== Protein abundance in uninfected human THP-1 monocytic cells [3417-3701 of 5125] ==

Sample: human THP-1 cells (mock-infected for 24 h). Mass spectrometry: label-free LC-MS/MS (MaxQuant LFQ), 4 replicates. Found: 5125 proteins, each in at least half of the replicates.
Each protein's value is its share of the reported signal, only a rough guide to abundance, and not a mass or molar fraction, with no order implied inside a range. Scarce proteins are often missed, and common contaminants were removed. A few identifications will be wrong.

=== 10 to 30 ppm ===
  ADGRL2 – Adhesion G protein-coupled receptor L2 [O95490]
  AFTPH – Aftiphilin [Q6ULP2]
  AGK – Acylglycerol kinase, mitochondrial [Q53H12]
  AGTPBP1 – Cytosolic carboxypeptidase 1 [Q9UPW5]
  AKAP7 – A-kinase anchor protein 7 isoforms alpha and beta [O43687]
  AKT2 – RAC-beta serine/threonine-protein kinase [P31751]
  ANKS1A – Ankyrin repeat and SAM domain-containing protein 1A [Q92625]
  APIP – Methylthioribulose-1-phosphate dehydratase [Q96GX9]
  ARID1B – AT-rich interactive domain-containing protein 1B [Q8NFD5]
  ARL6IP4 – ADP-ribosylation factor-like protein 6-interacting protein 4 [Q66PJ3]
  ARL8A – ADP-ribosylation factor-like protein 8A [Q96BM9]
  ARMCX3 – Armadillo repeat-containing X-linked protein 3 [Q9UH62]
  ARRB2 – Beta-arrestin-2 [P32121]
  ASL – Argininosuccinate lyase [P04424]
  ATG4B – Cysteine protease ATG4B [Q9Y4P1]
  BABAM2 – BRISC and BRCA1-A complex member 2 [Q9NXR7]
  BAG5 – BAG family molecular chaperone regulator 5 [Q9UL15]
  BECN1 – Beclin-1 [Q14457]
  BLTP3B – Bridge-like lipid transfer protein family member 3B [A0JNW5]
  BRD7 – Bromodomain-containing protein 7 [Q9NPI1]
  C1orf52 – UPF0690 protein C1orf52 [Q8N6N3]
  C2orf69 – Mitochondrial protein C2orf69 [Q8N8R5]
  C8orf82 – UPF0598 protein C8orf82 [Q6P1X6]
  CAMK2G – Calcium/calmodulin-dependent protein kinase type II subunit gamma [Q13555]
  CARS2 – Probable cysteine--tRNA ligase, mitochondrial [Q9HA77]
  CBR3 – Carbonyl reductase [NADPH] 3 [O75828]
  CCDC88A – Girdin [Q3V6T2]
  CCNA2 – Cyclin-A2 [P20248]
  CCS – Copper chaperone for superoxide dismutase [O14618]
  CCZ1/CCZ1B – Vacuolar fusion protein CCZ1 homolog [P86791]
  CD81 – CD81 antigen [P60033]
  CDC40 – Pre-mRNA-processing factor 17 [O60508]
  CDCA8 – Borealin [Q53HL2]
  CDK13 – Cyclin-dependent kinase 13 [Q14004]
  CDK7 – Cyclin-dependent kinase 7 [P50613]
  CDKN2AIPNL – CDKN2AIP N-terminal-like protein [Q96HQ2]
  CENPM – Centromere protein M [Q9NSP4]
  CFD – Complement factor D [P00746]
  CHCHD7 – Coiled-coil-helix-coiled-coil-helix domain-containing protein 7 [Q9BUK0]
  CHD3 – Chromodomain-helicase-DNA-binding protein 3 [Q12873]
  CHMP3 – Charged multivesicular body protein 3 [Q9Y3E7]
  CHMP5 – Charged multivesicular body protein 5 [Q9NZZ3]
  CKAP2 – Cytoskeleton-associated protein 2 [Q8WWK9]
  CLK3 – Dual specificity protein kinase CLK3 [P49761]
  CLN6 – Ceroid-lipofuscinosis neuronal protein 6 [Q9NWW5]
  CLP1 – Polyribonucleotide 5'-hydroxyl-kinase Clp1 [Q92989]
  CLPTM1 – Putative lipid scramblase CLPTM1 [O96005]
  CNTRL – Centriolin [Q7Z7A1]
  COA4 – Cytochrome c oxidase assembly factor 4 homolog, mitochondrial [Q9NYJ1]
  COG1 – Conserved oligomeric Golgi complex subunit 1 [Q8WTW3]
  COG2 – Conserved oligomeric Golgi complex subunit 2 [Q14746]
  COG5 – Conserved oligomeric Golgi complex subunit 5 [Q9UP83]
  COMMD2 – COMM domain-containing protein 2 [Q86X83]
  COMMD5 – COMM domain-containing protein 5 [Q9GZQ3]
  COQ9 – Ubiquinone biosynthesis protein COQ9, mitochondrial [O75208]
  CPVL – Probable serine carboxypeptidase CPVL [Q9H3G5]
  CREBBP – CREB-binding protein [Q92793]
  CRNKL1 – Crooked neck-like protein 1 [Q9BZJ0]
  DAD1 – Dolichyl-diphosphooligosaccharide--protein glycosyltransferase subunit DAD1 [P61803]
  DAGLB – Diacylglycerol lipase-beta [Q8NCG7]
  DCTN5 – Dynactin subunit 5 [Q9BTE1]
  DCUN1D1 – DCN1-like protein 1 [Q96GG9]
  DDRGK1 – DDRGK domain-containing protein 1 [Q96HY6]
  DDX47 – Probable ATP-dependent RNA helicase DDX47 [Q9H0S4]
  DGLUCY – D-glutamate cyclase, mitochondrial [Q7Z3D6]
  DNAJC19 – Mitochondrial import inner membrane translocase subunit TIM14 [Q96DA6]
  DNASE2 – Deoxyribonuclease-2-alpha [O00115]
  DPM3 – Dolichol-phosphate mannosyltransferase subunit 3 [Q9P2X0]
  DSP – Desmoplakin [P15924]
  DTX3L – E3 ubiquitin-protein ligase DTX3L [Q8TDB6]
  EARS2 – Nondiscriminating glutamyl-tRNA synthetase EARS2, mitochondrial [Q5JPH6]
  ECD – Protein ecdysoneless homolog [O95905]
  EDEM3 – ER degradation-enhancing alpha-mannosidase-like protein 3 [Q9BZQ6]
  EGLN1 – Egl nine homolog 1 [Q9GZT9]
  EHBP1L1 – EH domain-binding protein 1-like protein 1 [Q8N3D4]
  ELANE – Neutrophil elastase [P08246]
  ELMO2 – Engulfment and cell motility protein 2 [Q96JJ3]
  ELOA – Elongin-A [Q14241]
  ERCC2 – General transcription and DNA repair factor IIH helicase subunit XPD [P18074]
  ERMP1 – Endoplasmic reticulum metallopeptidase 1 [Q7Z2K6]
  EXO5 – Exonuclease V [Q9H790]
  EXOC8 – Exocyst complex component 8 [Q8IYI6]
  FAHD1 – Oxaloacetate tautomerase FAHD1, mitochondrial [Q6P587]
  FAM32A – Protein FAM32A [Q9Y421]
  FBXL12 – F-box/LRR-repeat protein 12 [Q9NXK8]
  FBXO3 – F-box only protein 3 [Q9UK99]
  FLAD1 – FAD synthase [Q8NFF5]
  FMR1 – Fragile X messenger ribonucleoprotein 1 [Q06787]
  FN1 – Fibronectin [P02751]
  FRY – Protein furry homolog [Q5TBA9]
  FUCA2 – Plasma alpha-L-fucosidase [Q9BTY2]
  GGA2 – ADP-ribosylation factor-binding protein GGA2 [Q9UJY4]
  GNPNAT1 – Glucosamine 6-phosphate N-acetyltransferase [Q96EK6]
  GOLPH3L – Golgi phosphoprotein 3-like [Q9H4A5]
  GPATCH11 – G patch domain-containing protein 11 [Q8N954]
  GPATCH4 – G patch domain-containing protein 4 [Q5T3I0]
  GRAMD4 – GRAM domain-containing protein 4 [Q6IC98]
  GSTM4 – Glutathione S-transferase Mu 4 [Q03013]
  HAUS4 – HAUS augmin-like complex subunit 4 [Q9H6D7]
  HAUS5 – HAUS augmin-like complex subunit 5 [O94927]
  HDAC4 – Histone deacetylase 4 [P56524]
  HELZ – Probable helicase with zinc finger domain [P42694]
  HERC2 – E3 ubiquitin-protein ligase HERC2 [O95714]
  HK3 – Hexokinase-3 [P52790]
  HM13 – Signal peptide peptidase [Q8TCT9]
  HTRA2 – Serine protease HTRA2, mitochondrial [O43464]
  HTT – Huntingtin [P42858]
  HYI – Putative hydroxypyruvate isomerase [Q5T013]
  IAH1 – Isoamyl acetate-hydrolyzing esterase 1 homolog [Q2TAA2]
  IGFBP2 – Insulin-like growth factor-binding protein 2 [P18065]
  ILRUN – Protein ILRUN [Q9H6K1]
  IMPACT – Protein IMPACT [Q9P2X3]
  INPP5B – Type II inositol 1,4,5-trisphosphate 5-phosphatase [P32019]
  INSR – Insulin receptor [P06213]
  INTS12 – Integrator complex subunit 12 [Q96CB8]
  INTS14 – Integrator complex subunit 14 [Q96SY0]
  ISG20L2 – Interferon-stimulated 20 kDa exonuclease-like 2 [Q9H9L3]
  KIFBP – KIF-binding protein [Q96EK5]
  KLF16 – Krueppel-like factor 16 [Q9BXK1]
  LAMTOR4 – Ragulator complex protein LAMTOR4 [Q0VGL1]
  LANCL1 – Glutathione S-transferase LANCL1 [O43813]
  LRRC41 – Leucine-rich repeat-containing protein 41 [Q15345]
  LRWD1 – Leucine-rich repeat and WD repeat-containing protein 1 [Q9UFC0]
  MAP2K4 – Dual specificity mitogen-activated protein kinase kinase 4 [P45985]
  MAP3K4 – Mitogen-activated protein kinase kinase kinase 4 [Q9Y6R4]
  MARCKSL1 – MARCKS-related protein [P49006]
  MAX – Protein max [P61244]
  MBD2 – Methyl-CpG-binding domain protein 2 [Q9UBB5]
  MCRIP1 – Mapk-regulated corepressor-interacting protein 1 [C9JLW8]
  MECP2 – Methyl-CpG-binding protein 2 [P51608]
  MED14 – Mediator of RNA polymerase II transcription subunit 14 [O60244]
  METTL26 – Methyltransferase-like 26 [Q96S19]
  MIA2 – Melanoma inhibitory activity protein 2 [Q96PC5]
  MIEN1 – Migration and invasion enhancer 1 [Q9BRT3]
  MMGT1 – ER membrane protein complex subunit 5 [Q8N4V1]
  MNAT1 – CDK-activating kinase assembly factor MAT1 [P51948]
  MOB3A – MOB kinase activator 3A [Q96BX8]
  MPG – DNA-3-methyladenine glycosylase [P29372]
  MPHOSPH6 – M-phase phosphoprotein 6 [Q99547]
  MPHOSPH8 – M-phase phosphoprotein 8 [Q99549]
  MPP2 – MAGUK p55 subfamily member 2 [Q14168]
  MRC2 – C-type mannose receptor 2 [Q9UBG0]
  MRM3 – rRNA methyltransferase 3, mitochondrial [Q9HC36]
  MRPL33 – Large ribosomal subunit protein bL33m [O75394]
  MRPS12 – Small ribosomal subunit protein uS12m [O15235]
  MRPS15 – Small ribosomal subunit protein uS15m [P82914]
  MRPS24 – Small ribosomal subunit protein uS3m [Q96EL2]
  MRPS26 – Small ribosomal subunit protein mS26 [Q9BYN8]
  MRTFA – Myocardin-related transcription factor A [Q969V6]
  MT-ATP8 – ATP synthase F(0) complex subunit 8 [P03928]
  MTCH1 – Mitochondrial carrier homolog 1 [Q9NZJ7]
  MTRR – Methionine synthase reductase [Q9UBK8]
  MVD – Diphosphomevalonate decarboxylase [P53602]
  MVK – Mevalonate kinase [Q03426]
  NAA25 – N-alpha-acetyltransferase 25, NatB auxiliary subunit [Q14CX7]
  NAIP – Baculoviral IAP repeat-containing protein 1 [Q13075]
  NBAS – NBAS subunit of NRZ tethering complex [A2RRP1]
  NCAPG2 – Condensin-2 complex subunit G2 [Q86XI2]
  NCDN – Neurochondrin [Q9UBB6]
  NDC1 – Nucleoporin NDC1 [Q9BTX1]
  NDUFB5 – NADH dehydrogenase [ubiquinone] 1 beta subcomplex subunit 5, mitochondrial [O43674]
  NDUFS8 – NADH dehydrogenase [ubiquinone] iron-sulfur protein 8, mitochondrial [O00217]
  NFIC – Nuclear factor 1 C-type [P08651]
  NFS1 – Cysteine desulfurase [Q9Y697]
  NFYC – Nuclear transcription factor Y subunit gamma [Q13952]
  NIBAN2 – Protein Niban 2 [Q96TA1]
  NLE1 – Notchless protein homolog 1 [Q9NVX2]
  NLRX1 – NLR family member X1 [Q86UT6]
  NMRAL1 – NmrA-like family domain-containing protein 1 [Q9HBL8]
  NOM1 – Nucleolar MIF4G domain-containing protein 1 [Q5C9Z4]
  NOTCH2 – Neurogenic locus notch homolog protein 2 [Q04721]
  NPTN – Neuroplastin [Q9Y639]
  NUDT16 – U8 snoRNA-decapping enzyme [Q96DE0]
  NXN – Nucleoredoxin [Q6DKJ4]
  PAK1IP1 – p21-activated protein kinase-interacting protein 1 [Q9NWT1]
  PALM2AKAP2 – PALM2-AKAP2 fusion protein [Q9Y2D5]
  PARP14 – Protein mono-ADP-ribosyltransferase PARP14 [Q460N5]
  PCF11 – Pre-mRNA cleavage complex 2 protein Pcf11 [O94913]
  PCID2 – PCI domain-containing protein 2 [Q5JVF3]
  PDLIM4 – PDZ and LIM domain protein 4 [P50479]
  PEX11B – Peroxisomal membrane protein 11B [O96011]
  PGGT1B – Geranylgeranyl transferase type-1 subunit beta [P53609]
  PHLPP1 – PH domain leucine-rich repeat-containing protein phosphatase 1 [O60346]
  PI4K2B – Phosphatidylinositol 4-kinase type 2-beta [Q8TCG2]
  PIK3CB – Phosphatidylinositol 4,5-bisphosphate 3-kinase catalytic subunit beta isoform [P42338]
  PIP4K2C – Phosphatidylinositol 5-phosphate 4-kinase type-2 gamma [Q8TBX8]
  PLCG1 – 1-phosphatidylinositol 4,5-bisphosphate phosphodiesterase gamma-1 [P19174]
  PLEKHO2 – Pleckstrin homology domain-containing family O member 2 [Q8TD55]
  PNPO – Pyridoxine-5'-phosphate oxidase [Q9NVS9]
  POLR1B – DNA-directed RNA polymerase I subunit RPA2 [Q9H9Y6]
  POLR1G – DNA-directed RNA polymerase I subunit RPA34 [O15446]
  POLR3C – DNA-directed RNA polymerase III subunit RPC3 [Q9BUI4]
  PPM1A – Protein phosphatase 1A [P35813]
  PPP1R27 – Protein phosphatase 1 regulatory subunit 27 [Q86WC6]
  PPP4R3B – Serine/threonine-protein phosphatase 4 regulatory subunit 3B [Q5MIZ7]
  PPP6R2 – Serine/threonine-protein phosphatase 6 regulatory subunit 2 [O75170]
  PRKAR2B – cAMP-dependent protein kinase type II-beta regulatory subunit [P31323]
  PRKCA – Protein kinase C alpha type [P17252]
  PRPF39 – Pre-mRNA-processing factor 39 [Q86UA1]
  PTPN2 – Tyrosine-protein phosphatase non-receptor type 2 [P17706]
  PURB – Transcriptional regulator protein Pur-beta [Q96QR8]
  QNG1 – Queuosine 5'-phosphate N-glycosylase/hydrolase [Q5T6V5]
  QTRT1 – Queuine tRNA-ribosyltransferase catalytic subunit 1 [Q9BXR0]
  RAB44 – Ras-related protein Rab-44 [Q7Z6P3]
  RAB8B – Ras-related protein Rab-8B [Q92930]
  RABEP2 – Rab GTPase-binding effector protein 2 [Q9H5N1]
  RAF1 – RAF proto-oncogene serine/threonine-protein kinase [P04049]
  RBM42 – RNA-binding protein 42 [Q9BTD8]
  RBM5 – RNA-binding protein 5 [P52756]
  RBM7 – RNA-binding protein 7 [Q9Y580]
  RCC1L – RCC1-like G exchanging factor-like protein [Q96I51]
  RIGI – Antiviral innate immune response receptor RIG-I [O95786]
  RILPL2 – RILP-like protein 2 [Q969X0]
  RIOX1 – Ribosomal oxygenase 1 [Q9H6W3]
  RNF14 – E3 ubiquitin-protein ligase RNF14 [Q9UBS8]
  RNMT – mRNA cap guanine-N(7) methyltransferase [O43148]
  RPIA – Ribose-5-phosphate isomerase [P49247]
  RPP40 – Ribonuclease P protein subunit p40 [O75818]
  RPS6KB1 – Ribosomal protein S6 kinase beta-1 [P23443]
  RSF1 – Remodeling and spacing factor 1 [Q96T23]
  RSRC2 – Arginine/serine-rich coiled-coil protein 2 [Q7L4I2]
  RTN1 – Reticulon-1 [Q16799]
  SCARB1 – Scavenger receptor class B member 1 [Q8WTV0]
  SELENOH – Selenoprotein H [Q8IZQ5]
  SETD1A – Histone-lysine N-methyltransferase SETD1A [O15047]
  SKP2 – S-phase kinase-associated protein 2 [Q13309]
  SLC1A4 – Neutral amino acid transporter A [P43007]
  SLC25A20 – Mitochondrial carnitine/acylcarnitine carrier protein [O43772]
  SLC30A1 – Proton-coupled zinc antiporter SLC30A1 [Q9Y6M5]
  SLFN11/SLFN13 – Schlafen family member 11 [Q7Z7L1]
  SMPD4 – Sphingomyelin phosphodiesterase 4 [Q9NXE4]
  SNAPIN – SNARE-associated protein Snapin [O95295]
  SNX17 – Sorting nexin-17 [Q15036]
  SNX18 – Sorting nexin-18 [Q96RF0]
  SPATS2L – SPATS2-like protein [Q9NUQ6]
  SPI1 – Transcription factor PU.1 [P17947]
  SRFBP1 – Serum response factor-binding protein 1 [Q8NEF9]
  STARD9 – StAR-related lipid transfer protein 9 [Q9P2P6]
  STK24 – Serine/threonine-protein kinase 24 [Q9Y6E0]
  STRIP1 – Striatin-interacting protein 1 [Q5VSL9]
  STRN4 – Striatin-4 [Q9NRL3]
  STX5 – Syntaxin-5 [Q13190]
  TBCC – Tubulin-specific chaperone C [Q15814]
  TCEAL3/TCEAL5 – Transcription elongation factor A protein-like 3 [Q969E4]
  TDP1 – Tyrosyl-DNA phosphodiesterase 1 [Q9NUW8]
  TFB1M – Dimethyladenosine transferase 1, mitochondrial [Q8WVM0]
  TJAP1 – Tight junction-associated protein 1 [Q5JTD0]
  TLE1 – Transducin-like enhancer protein 1 [Q04724]
  TLK2 – Serine/threonine-protein kinase tousled-like 2 [Q86UE8]
  TMED3 – Transmembrane emp24 domain-containing protein 3 [Q9Y3Q3]
  TMED8 – Protein TMED8 [Q6PL24]
  TMF1 – TATA element modulatory factor [P82094]
  TMOD1 – Tropomodulin-1 [P28289]
  TNFAIP2 – Tumor necrosis factor alpha-induced protein 2 [Q03169]
  TOLLIP – Toll-interacting protein [Q9H0E2]
  TRABD – TraB domain-containing protein [Q9H4I3]
  TRAPPC1 – Trafficking protein particle complex subunit 1 [Q9Y5R8]
  TRAPPC12 – Trafficking protein particle complex subunit 12 [Q8WVT3]
  TRAPPC2L – Trafficking protein particle complex subunit 2-like protein [Q9UL33]
  TRMT11 – tRNA (guanine(10)-N(2))-methyltransferase TRMT11 [Q7Z4G4]
  TRUB2 – Pseudouridylate synthase TRUB2, mitochondrial [O95900]
  TSSC4 – U5 small nuclear ribonucleoprotein TSSC4 [Q9Y5U2]
  TTC13 – Tetratricopeptide repeat protein 13 [Q8NBP0]
  TTC3 – E3 ubiquitin-protein ligase TTC3 [P53804]
  TUBB2B/TUBB2A – Tubulin beta-2B chain [Q9BVA1]
  TXNL4A – Thioredoxin-like protein 4A [P83876]
  UBE2R2 – Ubiquitin-conjugating enzyme E2 R2 [Q712K3]
  UBXN4 – UBX domain-containing protein 4 [Q92575]
  URB1 – Nucleolar pre-ribosomal-associated protein 1 [O60287]
  VIPAS39 – Spermatogenesis-defective protein 39 homolog [Q9H9C1]
  VPS51 – Vacuolar protein sorting-associated protein 51 homolog [Q9UID3]
  WARS2 – Tryptophan--tRNA ligase, mitochondrial [Q9UGM6]
  WASH6P/WASHC1/WASH4P – WAS protein family homolog 6 [Q9NQA3]
  WIPI2 – WD repeat domain phosphoinositide-interacting protein 2 [Q9Y4P8]
  YES1 – Tyrosine-protein kinase Yes [P07947]
  YTHDC2 – 3'-5' RNA helicase YTHDC2 [Q9H6S0]
  ZFP36L2 – mRNA decay activator protein ZFP36L2 [P47974]
  ZFPL1 – Zinc finger protein-like 1 [O95159]
  ZMIZ2 – Zinc finger MIZ domain-containing protein 2 [Q8NF64]
  ZNF346 – Zinc finger protein 346 [Q9UL40]
  ZNF384 – Zinc finger protein 384 [Q8TF68]
  ZNF516 – Zinc finger protein 516 [Q92618]
  ZNF687 – Zinc finger protein 687 [Q8N1G0]
  ZNRD2 – Protein ZNRD2 [O60232]
  ZNRF2 – E3 ubiquitin-protein ligase ZNRF2 [Q8NHG8]